NTF2A, Nuclear transport factor 2A in Arabidopsis thaliana

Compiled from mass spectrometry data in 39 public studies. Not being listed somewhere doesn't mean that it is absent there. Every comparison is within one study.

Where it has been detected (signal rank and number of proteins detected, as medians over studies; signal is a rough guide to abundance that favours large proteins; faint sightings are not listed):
  cultured cells: no. 650 of 4700 (2 studies, 480 to 810)
  cell suspension culture: no. 910 of 4800 (1 study)
  seed: no. 1200 of 7800 (1 study)
  whole plant: no. 1100 of 4800 (4 studies, 600 to 1800)
  seedling: no. 1200 of 4500 (12 studies, middle half 620 to 1700)
  rosette: no. 1200 of 3100 (4 studies, 320 to 1700)
  dry seed: no. 1200 of 2800 (1 study)
  root: no. 1600 of 4500 (5 studies, 340 to 3000)
  leaf: no. 1500 of 3100 (4 studies, 880 to 1800)
  shoot: no. 2300 of 4400 (5 studies, 1400 to 3800)

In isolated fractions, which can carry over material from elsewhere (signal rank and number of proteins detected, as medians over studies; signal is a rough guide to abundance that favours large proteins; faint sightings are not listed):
  chloroplasts: no. 310 of 3700 (1 study)
  cell suspension culture, soluble fraction: no. 1300 of 6000 (1 study)

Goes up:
  48 h vs 26 h after imbibition [seeds of Arabidopsis thaliana Col-0]: 5x (n=3)
  72 h vs 48 h after imbibition [seeds of Arabidopsis thaliana Col-0]: 2.6x (n=3)
  var1-1 mutant vs wild type, under cold stress at 12 °C [whole Arabidopsis thaliana plants]: 1.9x (n=3)

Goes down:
  Cvi-0 vs Col-0, imbibed seeds, monosomal fraction [seeds of Arabidopsis thaliana accession Cvi-0 vs seeds of Arabidopsis thaliana accession Col-0]: 2.1x (n=3)
  Cvi-0 vs Col-0, imbibed seeds, polysomal fraction [seeds of Arabidopsis thaliana accession Cvi-0 vs seeds of Arabidopsis thaliana accession Col-0]: 2.2x (n=3)